# GSVIVT00034021001 (Small ribosomal subunit protein uS2) in Vitis vinifera

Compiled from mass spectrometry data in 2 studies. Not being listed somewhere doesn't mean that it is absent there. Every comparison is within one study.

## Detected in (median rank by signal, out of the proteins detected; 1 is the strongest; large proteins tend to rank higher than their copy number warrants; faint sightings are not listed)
- berry skin — no. 150 of 1000 (1 study)
- berry skin (Vitis vinifera with Vitis berlandieri with Vitis riparia) — no. 160 of 1000 (1 study)
- leaf petiole (Vitis vinifera with Grapevine red blotch virus) — no. 320 of 4000 (1 study)
- berry skin (Vitis vinifera with Vitis labrusca) — no. 160 of 820 (1 study)
- leaf petiole — no. 490 of 3900 (1 study)
- young leaf (Vitis vinifera with Grapevine red blotch virus) — no. 600 of 2400 (1 study)
- young leaf — no. 660 of 2400 (1 study)
- leaf (Vitis vinifera with Grapevine red blotch virus) — no. 800 of 3000 (1 study)
- leaf — no. 900 of 2900 (1 study)